== Trypanosoma cruzi Uncharacterized protein (Tc00.1047053508989.110) ==

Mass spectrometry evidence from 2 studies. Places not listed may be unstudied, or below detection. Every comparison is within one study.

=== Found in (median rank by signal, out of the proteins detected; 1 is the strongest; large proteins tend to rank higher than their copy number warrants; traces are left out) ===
- cultured cells (Trypanosoma cruzi with Rattus norvegicus) [rank 810 of 3100 (1 study)]
- cultured cells [rank 870 of 1900 (1 study)]
- cultured cells [rank 1300 of 2600 (2 studies, 600 to 1900)]

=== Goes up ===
- Trypanosoma cruzi Sylvio X10 metacyclic trypomastigotes purified from culture vs Trypanosoma cruzi Sylvio X10 epimastigotes from axenic culture; metacyclic trypomastigotes vs epimastigotes: 7.2× (n=4)
- Trypanosoma cruzi Sylvio X10 amastigotes purified from infected H9-C2 cardiomyocyte cultures vs Trypanosoma cruzi Sylvio X10 epimastigotes from axenic culture; amastigotes vs epimastigotes: 28× (n=4)
- Trypanosoma cruzi Sylvio X10 cell culture-derived trypomastigotes from infected H9-C2 cardiomyocyte cultures vs Trypanosoma cruzi Sylvio X10 epimastigotes from axenic culture; cell-derived trypomastigotes vs epimastigotes: 9.6× (n=4)